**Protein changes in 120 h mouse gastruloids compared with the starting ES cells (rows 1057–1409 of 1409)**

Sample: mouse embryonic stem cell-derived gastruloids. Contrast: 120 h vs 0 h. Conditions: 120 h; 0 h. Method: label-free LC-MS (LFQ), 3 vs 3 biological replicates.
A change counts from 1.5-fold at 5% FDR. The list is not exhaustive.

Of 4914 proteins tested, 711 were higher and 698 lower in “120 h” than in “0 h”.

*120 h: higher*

| Gene | Factor | Replicates agreeing |
| --- | --- | --- |
| Fkbp2 | 1.7x | 3/3 |
| Tlk1 | 1.7x | 3/3 |
| Xpo6 | 1.7x | 3/3 |
| Lztfl1 | 1.7x | 3/3 |
| Fbxl18 | 1.7x | 3/3 |
| Plekha5 | 1.7x | 3/3 |
| Dvl2 | 1.7x | 3/3 |
| Anapc1 | 1.7x | 3/3 |
| Vps53 | 1.7x | 3/3 |
| Znf280c | 1.7x | 3/3 |
| Abcb7 | 1.7x | 3/3 |
| Ublcp1 | 1.7x | 3/3 |
| Qser1 | 1.7x | 3/3 |
| Crot | 1.7x | 3/3 |
| Amd1/Amd2 | 1.7x | 2/2 |
| Cyp20a1 | 1.7x | 3/3 |
| Spats2 | 1.7x | 3/3 |
| Mtmr2 | 1.7x | 3/3 |
| Tor1aip1 | 1.7x | 3/3 |
| Akap9 | 1.7x | 3/3 |
| Tax1bp1 | 1.7x | 3/3 |
| Arhgef7 | 1.7x | 3/3 |
| Srp54 | 1.7x | 3/3 |
| Gak | 1.7x | 3/3 |
| Hddc2 | 1.6x | 3/3 |
| Dnajb12 | 1.6x | 3/3 |
| Klc1 | 1.6x | 3/3 |
| Erlin2 | 1.6x | 3/3 |
| Dnajc24 | 1.6x | 3/3 |
| Txndc5 | 1.6x | 3/3 |
| Hgs | 1.6x | 3/3 |
| Cbfb | 1.6x | 3/3 |
| Lrrfip1 | 1.6x | 3/3 |
| Epdr1 | 1.6x | 3/3 |
| Actr10 | 1.6x | 3/3 |
| Custos | 1.6x | 3/3 |
| Gphn | 1.6x | 3/3 |
| Ctdnep1 | 1.6x | 3/3 |
| Ncoa5 | 1.6x | 3/3 |
| Slc30a7 | 1.6x | 3/3 |
| Emc7 | 1.6x | 3/3 |
| Memo1 | 1.6x | 3/3 |
| Zgpat | 1.6x | 3/3 |
| Emc4 | 1.6x | 3/3 |
| Rab1b | 1.6x | 3/3 |
| Cyb5r4 | 1.6x | 3/3 |
| Arfgef1 | 1.6x | 3/3 |
| Heatr6 | 1.6x | 3/3 |
| Ca2 | 1.6x | 3/3 |
| Ube2c | 1.6x | 3/3 |
| Nme7 | 1.6x | 3/3 |
| Dync1li2 | 1.6x | 3/3 |
| Gpx4 | 1.6x | 3/3 |
| Aamp | 1.6x | 3/3 |
| Znf771 | 1.6x | 3/3 |
| Timm23 | 1.6x | 3/3 |
| Tubgcp3 | 1.6x | 3/3 |
| H2ac20/Hist2h2aa1 | 1.6x | 3/3 |
| Acaca | 1.6x | 3/3 |
| Ube4a | 1.6x | 3/3 |
| Akt2 | 1.6x | 3/3 |
| Fads1 | 1.6x | 3/3 |
| Psmd9 | 1.6x | 3/3 |
| Phf10 | 1.6x | 3/3 |
| Prp4k | 1.6x | 3/3 |
| Telo2 | 1.6x | 3/3 |
| Psrc1 | 1.6x | 3/3 |
| Rnf7 | 1.6x | 3/3 |
| Spcs1 | 1.6x | 3/3 |
| Dnmt1 | 1.6x | 3/3 |
| Ccdc137 | 1.6x | 3/3 |
| Hmg20a | 1.6x | 3/3 |
| Krt8 | 1.6x | 3/3 |
| Emc2 | 1.6x | 3/3 |
| Lrch2 | 1.6x | 3/3 |
| Sos1 | 1.6x | 3/3 |
| Adnp | 1.6x | 3/3 |
| Ptpn11 | 1.6x | 3/3 |
| Tyw1 | 1.6x | 3/3 |
| Hacd3 | 1.6x | 3/3 |
| Mtch1 | 1.6x | 3/3 |
| Focad | 1.6x | 3/3 |
| Gnaq | 1.6x | 3/3 |
| F11r | 1.6x | 3/3 |
| Setx | 1.6x | 3/3 |
| Lsm8 | 1.6x | 3/3 |
| Dctn4 | 1.6x | 3/3 |
| Camk2g | 1.6x | 3/3 |
| Akr1e2 | 1.6x | 3/3 |
| Usp3 | 1.6x | 3/3 |
| Ing3 | 1.6x | 2/2 |
| Hnrnph1 | 1.6x | 3/3 |
| Acsf3 | 1.6x | 3/3 |
| Eny2 | 1.6x | 3/3 |
| Nf1 | 1.6x | 3/3 |
| Rbm42 | 1.6x | 3/3 |
| Mob1b | 1.6x | 3/3 |
| Timm29 | 1.6x | 2/2 |
| Dctn6 | 1.6x | 3/3 |
| Ubn2 | 1.6x | 3/3 |
| Usp47 | 1.6x | 3/3 |
| Ldlr | 1.6x | 3/3 |
| Tmed1 | 1.6x | 3/3 |
| Ist1 | 1.6x | 3/3 |
| Ociad1 | 1.6x | 3/3 |
| Cdc123 | 1.6x | 3/3 |
| Ccdc22 | 1.6x | 3/3 |
| Raph1 | 1.6x | 3/3 |
| Tubgcp2 | 1.6x | 3/3 |
| Pus10 | 1.6x | 3/3 |
| Elp3 | 1.6x | 3/3 |
| Tpp1 | 1.6x | 3/3 |
| M1ap | 1.6x | 3/3 |
| Prpf31 | 1.6x | 3/3 |
| Dlgap4 | 1.6x | 3/3 |
| Tfg | 1.6x | 3/3 |
| Pcyox1 | 1.6x | 3/3 |
| Pafah1b3 | 1.6x | 3/3 |
| Cpped1 | 1.6x | 3/3 |
| Mxra7 | 1.6x | 3/3 |
| Morf4l1 | 1.6x | 3/3 |
| Rcn1 | 1.6x | 3/3 |
| Nudt16l1 | 1.6x | 3/3 |
| Hdlbp | 1.6x | 3/3 |
| Ofd1 | 1.6x | 2/2 |
| Nap1l1 | 1.6x | 3/3 |
| Alad | 1.6x | 3/3 |
| Dctn5 | 1.5x | 3/3 |
| Dis3l2 | 1.5x | 3/3 |
| Vamp3/Vamp2 | 1.5x | 3/3 |
| Pom121 | 1.5x | 3/3 |
| Flii | 1.5x | 3/3 |
| Galnt2 | 1.5x | 3/3 |
| Marcksl1 | 1.5x | 3/3 |
| Ppt1 | 1.5x | 3/3 |
| Pold3 | 1.5x | 3/3 |
| Gosr2 | 1.5x | 3/3 |
| Ergic1 | 1.5x | 3/3 |
| Coa7 | 1.5x | 3/3 |
| Carm1 | 1.5x | 3/3 |
| Nenf | 1.5x | 3/3 |
| Znhit6 | 1.5x | 3/3 |
| Luc7l2 | 1.5x | 3/3 |
| Tmed10 | 1.5x | 3/3 |
| Pbrm1 | 1.5x | 3/3 |
| Gsk3b | 1.5x | 3/3 |
| Tes | 1.5x | 3/3 |
| Ppp2r5d | 1.5x | 3/3 |
| Rcn2 | 1.5x | 3/3 |
| Xpo7 | 1.5x | 3/3 |
| Zc3h7b | 1.5x | 3/3 |
| Mcrip1 | 1.5x | 3/3 |
| Stt3b | 1.5x | 3/3 |
| Erp44 | 1.5x | 3/3 |
| Natd1 | 1.5x | 2/2 |
| Nup210 | 1.5x | 3/3 |
| Phactr4 | 1.5x | 3/3 |
| Tpmt | 1.5x | 3/3 |
| Pcbp2 | 1.5x | 3/3 |
| Xpo5 | 1.5x | 3/3 |
| Yju2 | 1.5x | 3/3 |
| Akr7a2 | 1.5x | 3/3 |
| Tsg101 | 1.5x | 3/3 |
| Aco1 | 1.5x | 3/3 |
| Raly | 1.5x | 3/3 |
| Pgap1 | 1.5x | 3/3 |
| Rnf40 | 1.5x | 3/3 |
| Sik3 | 1.5x | 2/2 |
| Myh10 | 1.5x | 3/3 |
| Raver1 | 1.5x | 3/3 |
| Rasa1 | 1.5x | 3/3 |
| Dctn1 | 1.5x | 3/3 |
| Ahsa2 | 1.5x | 3/3 |
| Gns | 1.5x | 3/3 |
| Scfd1 | 1.5x | 3/3 |
| Ap3s1 | 1.5x | 3/3 |
| Gla | 1.5x | 2/2 |
| Ptpa | 1.5x | 3/3 |
| Arpc5 | 1.5x | 3/3 |
| Gmps | 1.5x | 3/3 |
| Ptp4a2 | 1.5x | 3/3 |
| Mgat2 | 1.5x | 3/3 |
| Pofut1 | 1.5x | 3/3 |
| Mrpl18 | 1.5x | 2/2 |

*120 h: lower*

| Symbol | Factor | Replicates agreeing |
| --- | --- | --- |
| Acp6 | 1.7x | 3/3 |
| Msh2 | 1.7x | 3/3 |
| Fxr1 | 1.7x | 3/3 |
| Gaa | 1.7x | 3/3 |
| Anxa7 | 1.7x | 3/3 |
| Trim25 | 1.7x | 3/3 |
| Amdhd2 | 1.7x | 3/3 |
| Mfsd10 | 1.7x | 2/2 |
| Dtd1 | 1.7x | 3/3 |
| Utp23 | 1.7x | 3/3 |
| Prps1 | 1.7x | 3/3 |
| Gpn3 | 1.7x | 2/2 |
| Fermt2 | 1.7x | 3/3 |
| Zfp217 | 1.7x | 3/3 |
| Sipa1l2 | 1.7x | 3/3 |
| Chek2 | 1.7x | 3/3 |
| Idh3a | 1.7x | 3/3 |
| Sord | 1.7x | 3/3 |
| Top2a | 1.7x | 3/3 |
| Usp9x | 1.7x | 3/3 |
| Gab1 | 1.6x | 3/3 |
| QNG1 | 1.6x | 3/3 |
| Ina | 1.6x | 3/3 |
| Nipsnap2 | 1.6x | 3/3 |
| Cyb5r1 | 1.6x | 3/3 |
| Grpel1 | 1.6x | 3/3 |
| Tipin | 1.6x | 3/3 |
| Mfge8 | 1.6x | 3/3 |
| Ate1 | 1.6x | 3/3 |
| Atp5pf | 1.6x | 3/3 |
| Glb1 | 1.6x | 3/3 |
| Cebpz | 1.6x | 3/3 |
| Ccnb1 | 1.6x | 3/3 |
| Rab5a | 1.6x | 3/3 |
| Tcea1 | 1.6x | 3/3 |
| Hsd17b11 | 1.6x | 3/3 |
| Eif2s2 | 1.6x | 3/3 |
| Glud1 | 1.6x | 3/3 |
| Yars1 | 1.6x | 3/3 |
| Plin3 | 1.6x | 3/3 |
| Eef1e1 | 1.6x | 3/3 |
| Slc12a7 | 1.6x | 3/3 |
| L2hgdh | 1.6x | 3/3 |
| Trim24 | 1.6x | 3/3 |
| Spint1 | 1.6x | 3/3 |
| Txlng | 1.6x | 3/3 |
| Sod1 | 1.6x | 3/3 |
| Psmg1 | 1.6x | 3/3 |
| Pdha1 | 1.6x | 3/3 |
| Sco1 | 1.6x | 3/3 |
| Prmt7 | 1.6x | 3/3 |
| Pdhb | 1.6x | 3/3 |
| Ak2 | 1.6x | 3/3 |
| Nsun2 | 1.6x | 3/3 |
| Map4 | 1.6x | 3/3 |
| Fdxr | 1.6x | 3/3 |
| Bid | 1.6x | 3/3 |
| Frmd8 | 1.6x | 3/3 |
| Degs1 | 1.6x | 3/3 |
| Hdgf | 1.6x | 3/3 |
| Picalm | 1.6x | 3/3 |
| Atxn2l | 1.6x | 3/3 |
| Dnajc17 | 1.6x | 3/3 |
| Ccna2 | 1.6x | 3/3 |
| Terf1 | 1.6x | 3/3 |
| Nit2 | 1.6x | 3/3 |
| Tpx2 | 1.6x | 3/3 |
| Pld3 | 1.6x | 3/3 |
| Pym1 | 1.6x | 3/3 |
| Cstb | 1.6x | 3/3 |
| Mga | 1.6x | 3/3 |
| Upf3b | 1.6x | 3/3 |
| Espl1 | 1.6x | 3/3 |
| Dnajc7 | 1.6x | 3/3 |
| Fgd1 | 1.6x | 2/2 |
| Cyb5r3 | 1.6x | 3/3 |
| Pnpo | 1.6x | 3/3 |
| Idh3b | 1.6x | 3/3 |
| Gnl3 | 1.6x | 3/3 |
| Nceh1 | 1.6x | 2/2 |
| Parp1 | 1.6x | 3/3 |
| Cdca8 | 1.6x | 3/3 |
| Noc3l | 1.6x | 3/3 |
| Hspa9 | 1.6x | 3/3 |
| Atp5f1e | 1.6x | 3/3 |
| Ebna1bp2 | 1.6x | 3/3 |
| Diaph1 | 1.6x | 3/3 |
| Ephx2 | 1.6x | 3/3 |
| Wdr5 | 1.6x | 3/3 |
| Gss | 1.6x | 3/3 |
| Sars1 | 1.6x | 3/3 |
| Ppat | 1.6x | 3/3 |
| Hk2 | 1.6x | 3/3 |
| Tpd52l1 | 1.6x | 2/2 |
| Vat1 | 1.6x | 3/3 |
| Nol8 | 1.6x | 3/3 |
| Sumo2 | 1.6x | 3/3 |
| Odf2 | 1.6x | 3/3 |
| Abcd3 | 1.6x | 3/3 |
| Ezr | 1.6x | 3/3 |
| Ubr2 | 1.6x | 3/3 |
| Fxr2 | 1.6x | 3/3 |
| Uchl3/Uchl4 | 1.6x | 3/3 |
| Slc25a33 | 1.6x | 2/2 |
| Armt1 | 1.6x | 3/3 |
| Zc3h8 | 1.6x | 2/2 |
| Rrp1b | 1.6x | 3/3 |
| Coq9 | 1.5x | 3/3 |
| Orc1 | 1.5x | 3/3 |
| Nvl | 1.5x | 3/3 |
| Knop1 | 1.5x | 3/3 |
| Tbc1d10b | 1.5x | 3/3 |
| Nol10 | 1.5x | 3/3 |
| Gstm1 | 1.5x | 3/3 |
| Spg7 | 1.5x | 3/3 |
| Fcsk | 1.5x | 3/3 |
| Ctsa | 1.5x | 3/3 |
| Ifrd2 | 1.5x | 2/2 |
| Sox15 | 1.5x | 3/3 |
| Ubxn1 | 1.5x | 3/3 |
| Mindy3 | 1.5x | 3/3 |
| Hexa | 1.5x | 3/3 |
| Ckap2 | 1.5x | 3/3 |
| Rsrc2 | 1.5x | 3/3 |
| Pip4k2c | 1.5x | 3/3 |
| 2310022A10Rik | 1.5x | 3/3 |
| Itga6 | 1.5x | 3/3 |
| Cenpe | 1.5x | 3/3 |
| Cryz | 1.5x | 3/3 |
| Snap23 | 1.5x | 3/3 |
| Ddt | 1.5x | 3/3 |
| Scaf4 | 1.5x | 3/3 |
| Gtse1 | 1.5x | 3/3 |
| Rpe | 1.5x | 3/3 |
| Mdn1 | 1.5x | 3/3 |
| Srfbp1 | 1.5x | 3/3 |
| Eif4ebp1 | 1.5x | 3/3 |
| Gart | 1.5x | 3/3 |
| Zng1 | 1.5x | 3/3 |
| Renbp | 1.5x | 3/3 |
| Chchd2 | 1.5x | 3/3 |
| Plaa | 1.5x | 3/3 |
| Znf830 | 1.5x | 3/3 |
| Xrcc6 | 1.5x | 3/3 |
| Slc7a1 | 1.5x | 3/3 |
| Itpr3 | 1.5x | 2/2 |
| Heatr3 | 1.5x | 3/3 |
| Tars1 | 1.5x | 3/3 |
| Sec16a | 1.5x | 3/3 |
| Naa25 | 1.5x | 3/3 |
| Ttc39b | 1.5x | 2/2 |
| Grb2 | 1.5x | 3/3 |
| Pcgf6 | 1.5x | 3/3 |
| Xrcc5 | 1.5x | 3/3 |
| Tacc3 | 1.5x | 3/3 |
| Agfg2 | 1.5x | 2/2 |
| Sec24a | 1.5x | 3/3 |
| Igf2bp2 | 1.5x | 3/3 |
| Dbt | 1.5x | 3/3 |
| Ppif | 1.5x | 3/3 |
| Crip2 | 1.5x | 3/3 |
| Noc2l | 1.5x | 3/3 |
| Mars2 | 1.5x | 2/2 |
| Tsfm | 1.5x | 3/3 |
| Phyh | 1.5x | 3/3 |
| Gm2a | 1.5x | 3/3 |
| Taf6 | 1.5x | 3/3 |
| Kif2c | 1.5x | 3/3 |
| Ppil4 | 1.5x | 3/3 |